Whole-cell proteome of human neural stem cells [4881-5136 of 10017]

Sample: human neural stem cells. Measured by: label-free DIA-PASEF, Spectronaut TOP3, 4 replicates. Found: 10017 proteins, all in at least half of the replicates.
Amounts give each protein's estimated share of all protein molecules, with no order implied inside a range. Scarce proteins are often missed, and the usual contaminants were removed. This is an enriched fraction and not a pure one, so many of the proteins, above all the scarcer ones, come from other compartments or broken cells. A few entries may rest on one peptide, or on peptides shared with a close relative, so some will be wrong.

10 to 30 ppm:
gene name	protein
ACAD10	Acyl-CoA dehydrogenase family member 10
ACBD5	Acyl-CoA-binding domain-containing protein 5
ACSS2	Acetyl-coenzyme A synthetase, cytoplasmic
ACTN2	Alpha-actinin-2
ADAM19	Disintegrin and metalloproteinase domain-containing protein 19
AGPAT5	1-acyl-sn-glycerol-3-phosphate acyltransferase epsilon
AKR1D1	Aldo-keto reductase family 1 member D1
AKT1S1	Proline-rich AKT1 substrate 1
AKT2	RAC-beta serine/threonine-protein kinase
ALKBH4	Alpha-ketoglutarate-dependent dioxygenase alkB homolog 4
ANKRD46	Ankyrin repeat domain-containing protein 46
ARHGEF16	Rho guanine nucleotide exchange factor 16
ARK2N	Protein ARK2N
ARMC8	Armadillo repeat-containing protein 8
ASS1	Argininosuccinate synthase
ATF1	Cyclic AMP-dependent transcription factor ATF-1
AURKB	Aurora kinase B
B4GALT1	Beta-1,4-galactosyltransferase 1
B4GALT4	Beta-1,4-galactosyltransferase 4
BAK1	Bcl-2 homologous antagonist/killer
BBX	HMG box transcription factor BBX
BCAP29	B-cell receptor-associated protein 29
BCL2L12	Bcl-2-like protein 12
BRD9	Bromodomain-containing protein 9
C18orf32	UPF0729 protein C18orf32
CAND2	Cullin-associated NEDD8-dissociated protein 2
CARMIL1	F-actin-uncapping protein LRRC16A
CCDC117	Coiled-coil domain-containing protein 117
CCDC93	Coiled-coil domain-containing protein 93
CDKN1A	Cyclin-dependent kinase inhibitor 1
CDKN2AIPNL	CDKN2AIP N-terminal-like protein
CEP192	Centrosomal protein of 192 kDa
CEP44	Centrosomal protein of 44 kDa
CEP55	Centrosomal protein of 55 kDa
CHMP3	Charged multivesicular body protein 3
CHRAC1	Chromatin accessibility complex protein 1
CHTF8	Chromosome transmission fidelity protein 8 homolog
CIAO3	Cytosolic iron-sulfur assembly component 3
CLCN6	H(+)/Cl(-) exchange transporter 6
CLDN12	Claudin-12
CLDN3	Claudin-3
CLIP1	CAP-Gly domain-containing linker protein 1
CNOT4	CCR4-NOT transcription complex subunit 4
CNOT8	CCR4-NOT transcription complex subunit 8
COMMD10	COMM domain-containing protein 10
COQ8A	Atypical kinase COQ8A, mitochondrial
CRELD2	Protein disulfide isomerase CRELD2
CSTB	Cystatin-B
CUL7	Cullin-7
CXXC4	CXXC-type zinc finger protein 4
DAGLB	Diacylglycerol lipase-beta
DGAT1	Diacylglycerol O-acyltransferase 1
DHDDS	Dehydrodolichyl diphosphate synthase complex subunit DHDDS
DIXDC1	Dixin
DNAH17	Dynein axonemal heavy chain 17
DNAJB12	DnaJ homolog subfamily B member 12
DNAL1	Dynein axonemal light chain 1
DPP7	Dipeptidyl peptidase 2
DPP9	Dipeptidyl peptidase 9
DTWD1	tRNA-uridine aminocarboxypropyltransferase 1
ECD	Protein ecdysoneless homolog
ECSIT	Evolutionarily conserved signaling intermediate in Toll pathway, mitochondrial
EFHC1	EF-hand domain-containing protein 1
EIF4ENIF1	Eukaryotic translation initiation factor 4E transporter
ELAVL2	ELAV-like protein 2
EPS8	Epidermal growth factor receptor kinase substrate 8
FAM210B	Protein FAM210B, mitochondrial
FAM8A1	Protein FAM8A1
FBXL12	F-box/LRR-repeat protein 12
FBXL20	F-box/LRR-repeat protein 20
FGFR1	Fibroblast growth factor receptor 1
FIGN	Fidgetin
FNDC3B	Fibronectin type III domain-containing protein 3B
FXYD6	FXYD domain-containing ion transport regulator 6
FZD3	Frizzled-3
FZD8	Frizzled-8
GCSH	Glycine cleavage system H protein, mitochondrial
GDE1	Glycerophosphodiester phosphodiesterase 1
GGT7	Glutathione hydrolase 7
GLTP	Glycolipid transfer protein
GMNN	Geminin
GOLGA4	Golgin subfamily A member 4
GOLGA5	Golgin subfamily A member 5
GPATCH8	G patch domain-containing protein 8
GPC2	Glypican-2
GPX7	Glutathione peroxidase 7
GRAMD1A	Protein Aster-A
GRPEL2	GrpE protein homolog 2, mitochondrial
GTPBP3	5-taurinomethyluridine-[tRNA] synthase subunit GTPB3, mitochondrial
GUF1	Translation factor GUF1, mitochondrial
HAUS3	HAUS augmin-like complex subunit 3
HDAC3	Histone deacetylase 3
HEATR5B	HEAT repeat-containing protein 5B
HLA-C	HLA class I histocompatibility antigen, C alpha chain
HNRNPA1L2	Heterogeneous nuclear ribonucleoprotein A1-like 2
HSPA1L	Heat shock 70 kDa protein 1-like
HYCC1	Hyccin
IDH3G	Isocitrate dehydrogenase [NAD] subunit gamma, mitochondrial
IGSF3	Immunoglobulin superfamily member 3
INTS15	Integrator complex subunit 15
INTS5	Integrator complex subunit 5
INTS6	Integrator complex subunit 6
INTS8	Integrator complex subunit 8
ITGB5	Integrin beta-5
ITM2C	Integral membrane protein 2C
KDELR1	ER lumen protein-retaining receptor 1
KDM4A	Lysine-specific demethylase 4A
KDM5C	Lysine-specific demethylase 5C
KEAP1	Kelch-like ECH-associated protein 1
KIF23	Kinesin-like protein KIF23
LAMA5	Laminin subunit alpha-5
LIN9	Protein lin-9 homolog
LLGL2	LLGL scribble cell polarity complex component 2
MAPK6	Mitogen-activated protein kinase 6
MAPK8	Mitogen-activated protein kinase 8
MARS2	Methionine--tRNA ligase, mitochondrial
MDC1	Mediator of DNA damage checkpoint protein 1
MED12	Mediator of RNA polymerase II transcription subunit 12
MED29	Mediator of RNA polymerase II transcription subunit 29
MEF2A	Myocyte-specific enhancer factor 2A
METTL15	12S rRNA N(4)-cytidine methyltransferase METTL15
MEX3B	RNA-binding protein MEX3B
MIEF1	Mitochondrial ribosome and complex I assembly factor AltMIEF1
MITD1	MIT domain-containing protein 1
MPHOSPH10	U3 small nucleolar ribonucleoprotein protein MPP10
MRTFA	Myocardin-related transcription factor A
MSL1	Male-specific lethal 1 homolog
MYDGF	Myeloid-derived growth factor
MYO18A	Unconventional myosin-XVIIIa
MZT2B	Mitotic-spindle organizing protein 2B
NAF1	H/ACA ribonucleoprotein complex non-core subunit NAF1
NCAPD3	Condensin-2 complex subunit D3
NCOA2	Nuclear receptor coactivator 2
NDUFA1	NADH dehydrogenase [ubiquinone] 1 alpha subcomplex subunit 1
NEIL2	Endonuclease 8-like 2
NENF	Neudesin
NIBAN2	Protein Niban 2
NOL8	Nucleolar protein 8
NOP10	H/ACA ribonucleoprotein complex subunit 3
NSMCE1	Non-structural maintenance of chromosomes element 1 homolog
NT5DC3	5'-nucleotidase domain-containing protein 3
NUDT2	Bis(5'-nucleosyl)-tetraphosphatase [asymmetrical]
OPA3	Optic atrophy 3 protein
OTUD7B	OTU domain-containing protein 7B
OTULINL	Inactive ubiquitin thioesterase OTULINL
OTX1	Homeobox protein OTX1
OXR1	Oxidation resistance protein 1
PARD6B	Partitioning defective 6 homolog beta
PASK	PAS domain-containing serine/threonine-protein kinase
PAXIP1	PAX-interacting protein 1
PDRG1	p53 and DNA damage-regulated protein 1
PEMT	Phosphatidylethanolamine N-methyltransferase
PEX5	Peroxisomal targeting signal 1 receptor
PGGT1B	Geranylgeranyl transferase type-1 subunit beta
PHYH	Phytanoyl-CoA dioxygenase, peroxisomal
PINLYP	phospholipase A2 inhibitor and Ly6/PLAUR domain-containing protein
PIP5K1A	Phosphatidylinositol 4-phosphate 5-kinase type-1 alpha
PLEKHA8	Pleckstrin homology domain-containing family A member 8
PLS1	Plastin-1
PNMA2	Paraneoplastic antigen Ma2
POFUT2	GDP-fucose protein O-fucosyltransferase 2
PPM1H	Protein phosphatase 1H
PRKD3	Serine/threonine-protein kinase D3
PRR14L	Protein PRR14L
PTCD2	Pentatricopeptide repeat-containing protein 2, mitochondrial
PTDSS2	Phosphatidylserine synthase 2
PXMP2	Peroxisomal membrane protein 2
RAB12	Ras-related protein Rab-12
RAB9A	Ras-related protein Rab-9A
RALGPS2	Ras-specific guanine nucleotide-releasing factor RalGPS2
RANBP10	Ran-binding protein 10
RAP2A	Ras-related protein Rap-2a
RBM23	Probable RNA-binding protein 23
RELCH	RAB11-binding protein RELCH
REM2	GTP-binding protein REM 2
RMC1	Regulator of MON1-CCZ1 complex
RNF114	E3 ubiquitin-protein ligase RNF114
RNF5	E3 ubiquitin-protein ligase RNF5
RTF2	Replication termination factor 2
RTL8C	Retrotransposon Gag-like protein 8C
SCUBE3	Signal peptide, CUB and EGF-like domain-containing protein 3
SETD2	Histone-lysine N-methyltransferase SETD2
SF3B5	Splicing factor 3B subunit 5
SFRP1	Secreted frizzled-related protein 1
SIGMAR1	Sigma non-opioid intracellular receptor 1
SIX3	Homeobox protein SIX3
SIX5	Homeobox protein SIX5
SKA2	Spindle and kinetochore-associated protein 2
SLC38A7	Sodium-coupled neutral amino acid transporter 7
SLC38A9	Neutral amino acid transporter 9
SLC39A1	Zinc transporter ZIP1
SLC41A3	Solute carrier family 41 member 3
SLC7A3	Cationic amino acid transporter 3
SMYD5	Protein-lysine N-trimethyltransferase SMYD5
SNTB1	Beta-1-syntrophin
SNX18	Sorting nexin-18
SOX1	Transcription factor SOX-1
SOX9	Transcription factor SOX-9
SPATA1	Spermatogenesis-associated protein 1
STK39	STE20/SPS1-related proline-alanine-rich protein kinase
STK4	Serine/threonine-protein kinase 4
STON1	Stonin-1
STX10	Syntaxin-10
STXBP6	Syntaxin-binding protein 6
SUPT7L	STAGA complex 65 subunit gamma
TAB2	TGF-beta-activated kinase 1 and MAP3K7-binding protein 2
TADA1	Transcriptional adapter 1
TADA3	Transcriptional adapter 3
TAX1BP3	Tax1-binding protein 3
TBCEL	Tubulin-specific chaperone cofactor E-like protein
TCTN3	Tectonic-3
TEFM	Transcription elongation factor, mitochondrial
TEX264	Testis-expressed protein 264
TGS1	Trimethylguanosine synthase
THBS1	Thrombospondin-1
TMEM177	Transmembrane protein 177
TMEM192	Transmembrane protein 192
TMEM222	Transmembrane protein 222
TNRC6B	Trinucleotide repeat-containing gene 6B protein
TOPBP1	DNA topoisomerase 2-binding protein 1
TOR2A	Torsin-2A
TRAF6	TNF receptor-associated factor 6
TRIM13	E3 ubiquitin-protein ligase TRIM13
TRMT11	tRNA (guanine(10)-N(2))-methyltransferase TRMT11
TTC9C	Tetratricopeptide repeat protein 9C
TXNDC9	Thioredoxin domain-containing protein 9
UACA	Uveal autoantigen with coiled-coil domains and ankyrin repeats
UBAC1	Ubiquitin-associated domain-containing protein 1
UBE2E2	Ubiquitin-conjugating enzyme E2 E2
UBTD2	Ubiquitin domain-containing protein 2
UBXN6	UBX domain-containing protein 6
USP19	Ubiquitin carboxyl-terminal hydrolase 19
USP54	Ubiquitin carboxyl-terminal hydrolase 54
UTP4	U3 small nucleolar RNA-associated protein 4 homolog
UTP6	U3 small nucleolar RNA-associated protein 6 homolog
VARS2	Valine--tRNA ligase, mitochondrial
VEZT	Vezatin
VPS18	Vacuolar protein sorting-associated protein 18 homolog
VPS26C	Vacuolar protein sorting-associated protein 26C
VPS53	Vacuolar protein sorting-associated protein 53 homolog
WDR81	WD repeat-containing protein 81
WRN	Bifunctional 3'-5' exonuclease/ATP-dependent helicase WRN
WWOX	WW domain-containing oxidoreductase
XPO6	Exportin-6
XRN1	5'-3' exoribonuclease 1
YBEY	Endoribonuclease YbeY
ZBTB5	Zinc finger and BTB domain-containing protein 5
ZCRB1	Zinc finger CCHC-type and RNA-binding motif-containing protein 1
ZEB1	Zinc finger E-box-binding homeobox 1
ZFP14	Zinc finger protein 14 homolog
ZFYVE16	Zinc finger FYVE domain-containing protein 16
ZFYVE19	Abscission/NoCut checkpoint regulator
ZGPAT	Zinc finger CCCH-type with G patch domain-containing protein
ZHX1	Zinc fingers and homeoboxes protein 1
ZNF687	Zinc finger protein 687
ZWILCH	Protein zwilch homolog